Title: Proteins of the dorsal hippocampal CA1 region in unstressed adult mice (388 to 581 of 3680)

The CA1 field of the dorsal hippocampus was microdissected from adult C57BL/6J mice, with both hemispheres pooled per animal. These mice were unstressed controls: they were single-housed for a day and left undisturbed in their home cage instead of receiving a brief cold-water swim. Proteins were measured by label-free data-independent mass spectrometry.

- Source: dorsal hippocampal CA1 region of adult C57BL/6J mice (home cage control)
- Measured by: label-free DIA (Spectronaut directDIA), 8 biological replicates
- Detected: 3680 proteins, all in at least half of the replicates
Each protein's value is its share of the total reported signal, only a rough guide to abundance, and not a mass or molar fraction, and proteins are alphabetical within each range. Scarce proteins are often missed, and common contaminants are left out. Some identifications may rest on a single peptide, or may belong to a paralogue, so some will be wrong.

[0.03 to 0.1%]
Alanine--tRNA ligase, cytoplasmic (Aars1) [Q8BGQ7]; ATP-citrate synthase (Acly) [Q91V92]; Cytosolic acyl coenzyme A thioester hydrolase (Acot7) [Q91V12]; Alpha-actinin-1 (Actn1) [Q7TPR4]; Actin-related protein 3B (Actr3b) [Q641P0]; Adenosylhomocysteinase (Ahcy) [P50247]; S-adenosylhomocysteine hydrolase-like protein 1 (Ahcyl1) [Q80SW1]; Activator of 90 kDa heat shock protein ATPase homolog 1 (Ahsa1) [Q8BK64]; Aldo-keto reductase family 1 member A1 (Akr1a1) [Q9JII6]; Aldo-keto reductase family 1 member B1 (Akr1b1) [P45376]; Methylmalonate-semialdehyde/malonate-semialdehyde dehydrogenase [acylating], mitochondrial (Aldh6a1) [Q9EQ20]; Annexin A5 (Anxa5) [P48036]; Annexin A6 (Anxa6) [P14824]; AP-3 complex subunit beta-2 (Ap3b2) [Q9JME5]; Rho GTPase-activating protein 1 (Arhgap1) [Q5FWK3]; Isoaspartyl peptidase/L-asparaginase (Asrgl1) [Q8C0M9]; ATP synthase F(0) complex subunit k, mitochondrial (Atp5mk) [Q78IK2]; ATP synthase peripheral stalk subunit b, mitochondrial (Atp5pb) [Q9CQQ7]; V-type proton ATPase subunit C 1 (Atp6v1c1) [Q9Z1G3]; V-type proton ATPase subunit F (Atp6v1f) [Q9D1K2]; Branched-chain-amino-acid aminotransferase, cytosolic (Bcat1) [P24288]; Voltage-dependent calcium channel subunit alpha-2/delta-1 (Cacna2d1) [O08532]; Cell adhesion molecule 3 (Cadm3) [Q99N28]; Cullin-associated NEDD8-dissociated protein 1 (Cand1) [Q6ZQ38]; Adenylyl cyclase-associated protein 2 (Cap2) [Q9CYT6]; Cell division control protein 42 homolog (Cdc42) [P60766]; Claudin-11 (Cldn11) [Q60771].
Cytosolic non-specific dipeptidase (Cndp2) [Q9D1A2]; CB1 cannabinoid receptor-interacting protein 1 (Cnrip1) [Q5M8N0]; Contactin-associated protein 1 (Cntnap1) [O54991]; Coronin-2A (Coro2a) [Q8C0P5]; Copine-6 (Cpne6) [Q9Z140]; Cysteine and glycine-rich protein 1 (Csrp1) [P97315]; Cathepsin D (Ctsd) [P18242]; Drebrin (Dbn1) [Q9QXS6]; Serine/threonine-protein kinase DCLK1 (Dclk1) [Q9JLM8]; Dynactin subunit 2 (Dctn2) [Q99KJ8]; N(G),N(G)-dimethylarginine dimethylaminohydrolase 1 (Ddah1) [Q9CWS0]; DNA damage-binding protein 1 (Ddb1) [Q3U1J4]; D-dopachrome decarboxylase (Ddt) [O35215]; ATP-dependent RNA helicase DDX1 (Ddx1) [Q91VR5]; Probable ATP-dependent RNA helicase DDX5 (Ddx5) [Q61656]; GTP-binding protein Di-Ras2 (Diras2) [Q5PR73]; Disks large homolog 4 (Dlg4) [Q62108]; Dematin (Dmtn) [Q9WV69]; DnaJ homolog subfamily A member 2 (Dnaja2) [Q9QYJ0]; Dihydropyrimidinase-related protein 5 (Dpysl5) [Q9EQF6]; Enoyl-CoA hydratase, mitochondrial (Echs1) [Q8BH95]; Elongation factor 1-alpha 1 (Eef1a1) [P10126]; Elongation factor-like GTPase 1 (Efl1) [Q8C0D5]; Endonuclease domain-containing 1 protein (Endod1) [Q8C522]; Fatty acid-binding protein, heart (Fabp3) [P11404]; Fatty acid synthase (Fasn) [P19096]; Ferritin heavy chain (Fth1) [P09528].
Rab GDP dissociation inhibitor beta (Gdi2) [Q61598]; Glutaminase kidney isoform, mitochondrial (Gls) [D3Z7P3]; Guanine nucleotide-binding protein G(q) subunit alpha (Gnaq) [P21279]; Guanine nucleotide-binding protein G(z) subunit alpha (Gnaz) [O70443]; Guanine nucleotide-binding protein G(I)/G(S)/G(O) subunit gamma-7 (Gng7) [Q61016]; Glycerol-3-phosphate dehydrogenase 1-like protein (Gpd1l) [Q3ULJ0]; Gephyrin (Gphn) [Q8BUV3]; G-protein coupled receptor 37-like 1 (Gpr37l1) [Q99JG2]; Glyoxylate reductase/hydroxypyruvate reductase (Grhpr) [Q91Z53]; Glutathione S-transferase omega-1 (Gsto1) [O09131]; Trifunctional enzyme subunit beta, mitochondrial (Hadhb) [Q99JY0]; Hyaluronan and proteoglycan link protein 4 (Hapln4) [Q80WM4]; Heterogeneous nuclear ribonucleoprotein A3 (Hnrnpa3) [Q8BG05]; Heterogeneous nuclear ribonucleoproteins C1/C2 (Hnrnpc) [Q9Z204]; Neuron-specific calcium-binding protein hippocalcin (Hpca) [P84075]; Hippocalcin-like protein 4 (Hpcal4) [Q8BGZ1]; Hypoxanthine-guanine phosphoribosyltransferase (Hprt1) [P00493]; Isoleucine--tRNA ligase, mitochondrial (Iars2) [Q8BIJ6]; Inositol-trisphosphate 3-kinase A (Itpka) [Q8R071]; Voltage-gated potassium channel subunit beta-2 (Kcnab2) [P62482]; Kinesin-like protein KIF2A (Kif2a) [P28740]; Importin subunit beta-1 (Kpnb1) [P70168]; Cytosol aminopeptidase (Lap3) [Q9CPY7]; Leucine-rich glioma-inactivated protein 1 (Lgi1) [Q9JIA1]; Protein lin-7 homolog A (Lin7a) [Q8JZS0]; Lon protease homolog, mitochondrial (Lonp1) [Q8CGK3]; Monoglyceride lipase (Mgll) [O35678].
Nck-associated protein 1 (Nckap1) [P28660]; NADH dehydrogenase [ubiquinone] 1 alpha subcomplex subunit 12 (Ndufa12) [Q7TMF3]; NADH dehydrogenase [ubiquinone] 1 alpha subcomplex subunit 5 (Ndufa5) [Q9CPP6]; NADH dehydrogenase [ubiquinone] 1 alpha subcomplex subunit 9, mitochondrial (Ndufa9) [Q9DC69]; NADH dehydrogenase [ubiquinone] 1 beta subcomplex subunit 3 (Ndufb3) [Q9CQZ6]; NADH dehydrogenase [ubiquinone] 1 beta subcomplex subunit 5, mitochondrial (Ndufb5) [Q9CQH3]; NADH dehydrogenase [ubiquinone] iron-sulfur protein 8, mitochondrial (Ndufs8) [Q8K3J1]; Na(+)/H(+) exchange regulatory cofactor NHE-RF1 (Nherf1) [P70441]; Protein NipSnap homolog 1 (Nipsnap1) [O55125]; Protein NipSnap homolog 2 (Nipsnap2) [O55126]; Nucleoside diphosphate kinase A (Nme1) [P15532]; Nucleoside diphosphate kinase B (Nme2) [Q01768]; Diphosphoinositol polyphosphate phosphohydrolase 1 (Nudt3) [Q9JI46]; UDP-N-acetylglucosamine--peptide N-acetylglucosaminyltransferase 110 kDa subunit (Ogt) [Q8CGY8]; 5-oxoprolinase (Oplah) [Q8K010]; Oxidation resistance protein 1 (Oxr1) [Q4KMM3]; Platelet-activating factor acetylhydrolase IB subunit beta (Pafah1b1) [P63005]; Serine/threonine-protein kinase PAK 1 (Pak1) [O88643]; Protein PALS2 (Pals2) [Q9JLB0]; Protein-L-isoaspartate(D-aspartate) O-methyltransferase (Pcmt1) [P23506]; ProSAAS (Pcsk1n) [Q9QXV0]; Pyruvate dehydrogenase protein X component, mitochondrial (Pdhx) [Q8BKZ9]; Pyridoxal kinase (Pdxk) [Q8K183]; ATP-dependent 6-phosphofructokinase, muscle type (Pfkm) [P47857]; ATP-dependent 6-phosphofructokinase, platelet type (Pfkp) [Q9WUA3]; Phosphoglucomutase-1 (Pgm1) [Q9D0F9]; 1-phosphatidylinositol 4,5-bisphosphate phosphodiesterase beta-1 (Plcb1) [Q9Z1B3].
5'-3' exonuclease PLD3 (Pld3) [O35405]; Protein phosphatase 1E (Ppm1e) [Q80TL0]; Serine/threonine-protein phosphatase 2B catalytic subunit beta isoform (Ppp3cb) [P48453]; Proline-rich transmembrane protein 1 (Prrt1) [O35449]; Proteasome subunit alpha type-1 (Psma1) [Q9R1P4]; Proteasome subunit beta type-1 (Psmb1) [O09061]; Proteasome subunit beta type-6 (Psmb6) [Q60692]; Transcriptional regulator protein Pur-beta (Purb) [O35295]; Ras-related protein Rab-14 (Rab14) [Q91V41]; Ras-related protein Rab-1A (Rab1a) [P62821]; Ras-related protein Rab-3D (Rab3d) [P35276]; Regulator of G-protein signaling 17 (Rgs17) [Q9QZB0]; Rabphilin-3A (Rph3a) [P47708]; Large ribosomal subunit protein uL11 (Rpl12) [P35979]; Large ribosomal subunit protein eL22 (Rpl22) [P67984]; Large ribosomal subunit protein uL15 (Rpl27a) [P14115]; Large ribosomal subunit protein eL6 (Rpl6) [P47911]; Large ribosomal subunit protein uL30 (Rpl7) [P14148]; Small ribosomal subunit protein uS15 (Rps13) [P62301]; Small ribosomal subunit protein uS11 (Rps14) [P62264]; Small ribosomal subunit protein uS8 (Rps15a) [P62245]; Small ribosomal subunit protein uS13 (Rps18) [P62270]; Small ribosomal subunit protein eS4 (Rps4x) [P62702]; Small ribosomal subunit protein eS6 (Rps6) [P62754]; Small ribosomal subunit protein uS4 (Rps9) [Q6ZWN5]; Protein RUFY3 (Rufy3) [Q9D394]; Ryanodine receptor 2 (Ryr2) [E9Q401].
Sorting and assembly machinery component 50 homolog (Samm50) [Q8BGH2]; Serine--tRNA ligase, cytoplasmic (Sars1) [P26638]; Septin-6 (Septin6) [Q9R1T4]; Septin-8 (Septin8) [Q8CHH9]; Sideroflexin-1 (Sfxn1) [Q99JR1]; Endophilin-B2 (Sh3glb2) [Q8R3V5]; Electrogenic sodium bicarbonate cotransporter 1 (Slc4a4) [O88343]; Alpha-synuclein (Snca) [O55042]; Small nuclear ribonucleoprotein G (Snrpg) [P62309]; Hsc70-interacting protein (St13) [Q99L47]; Stathmin (Stmn1) [P54227]; Protein stum homolog (Stum) [Q0VBF8]; Synaptic vesicle glycoprotein 2B (Sv2b) [Q8BG39]; Heterogeneous nuclear ribonucleoprotein Q (Syncrip) [Q7TMK9]; Transaldolase (Taldo1) [Q93092]; T-complex protein 1 subunit alpha (Tcp1) [P11983]; Tropomodulin-2 (Tmod2) [Q9JKK7]; Mitochondrial import receptor subunit TOM70 (Tomm70) [Q9CZW5]; Thioredoxin-like protein 1 (Txnl1) [Q8CDN6]; NEDD8-conjugating enzyme Ubc12 (Ube2m) [P61082]; UTP--glucose-1-phosphate uridylyltransferase (Ugp2) [Q91ZJ5]; Cytochrome b-c1 complex subunit 6, mitochondrial (Uqcrh) [P99028]; Versican core protein (Vcan) [Q62059]; Vimentin (Vim) [P20152]; Vacuolar protein sorting-associated protein 35 (Vps35) [Q9EQH3]; WAS/WASL-interacting protein family member 3 (Wipf3) [P0C7L0]; YEATS domain-containing protein 2 (Yeats2) [Q3TUF7].

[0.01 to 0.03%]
Ankyrin-2 (Ank2) [Q8C8R3]; AP-1 complex subunit beta-1 (Ap1b1) [O35643]; ATP synthase F(1) complex subunit delta, mitochondrial (Atp5f1d) [Q9D3D9]; T-complex protein 1 subunit zeta (Cct6a) [P80317]; Centrosome-associated protein CEP250 (Cep250) [Q60952]; CAP-Gly domain-containing linker protein 2 (Clip2) [Q9Z0H8]; Coronin-1C (Coro1c) [Q9WUM4]; Electron transfer flavoprotein subunit alpha, mitochondrial (Etfa) [Q99LC5]; FERM and PDZ domain-containing protein 4 (Frmpd4) [A2AFR3]; ATPase GET3 (Get3) [O54984]; Glycerol-3-phosphate dehydrogenase [NAD(+)], cytoplasmic (Gpd1) [P13707]; Glutamate receptor ionotropic, NMDA 1 (Grin1) [P35438]; Heterogeneous nuclear ribonucleoprotein L (Hnrnpl) [Q8R081]; GTPase HRas (Hras) [Q61411]; Isocitrate dehydrogenase [NADP] cytoplasmic (Idh1) [O88844].
Isovaleryl-CoA dehydrogenase, mitochondrial (Ivd) [Q9JHI5]; Protein NDRG3 (Ndrg3) [Q9QYF9]; NADH dehydrogenase [ubiquinone] 1 subunit C2 (Ndufc2) [Q9CQ54]; NADH dehydrogenase [ubiquinone] iron-sulfur protein 7, mitochondrial (Ndufs7) [Q9DC70]; Neurofilament heavy polypeptide (Nefh) [P19246]; Polyadenylate-binding protein 1 (Pabpc1) [P29341]; Glucose 1,6-bisphosphate synthase (Pgm2l1) [Q8CAA7]; 1-phosphatidylinositol 4,5-bisphosphate phosphodiesterase delta-1 (Plcd1) [Q8R3B1]; Phospholipid phosphatase 3 (Plpp3) [Q99JY8]; Peptidyl-prolyl cis-trans isomerase D (Ppid) [Q9CR16]; Serine/threonine-protein phosphatase 2A 55 kDa regulatory subunit B alpha isoform (Ppp2r2a) [Q6P1F6]; Transforming protein RhoA (Rhoa) [Q9QUI0]; Large ribosomal subunit protein eL36 (Rpl36) [P47964]; Small ribosomal subunit protein eS8 (Rps8) [P62242]; Sodium- and chloride-dependent GABA transporter 1 (Slc6a1) [P31648].
Sodium/calcium exchanger 1 (Slc8a1) [P70414]; Transmembrane emp24 domain-containing protein 10 (Tmed10) [Q9D1D4].